**Os12g0169000 (Os12g0169000 protein), Oryza sativa [A0A0P0Y7J9]**

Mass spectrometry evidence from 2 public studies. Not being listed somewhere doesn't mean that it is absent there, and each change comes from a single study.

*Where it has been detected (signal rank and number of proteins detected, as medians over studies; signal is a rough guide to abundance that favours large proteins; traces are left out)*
- shoot; rank 2900 of 4300 (1 study)
- shoot (Oryza sativa with Rhizoctonia solani); rank 3000 of 4300 (1 study)
- leaf; rank 5000 of 7500 (1 study)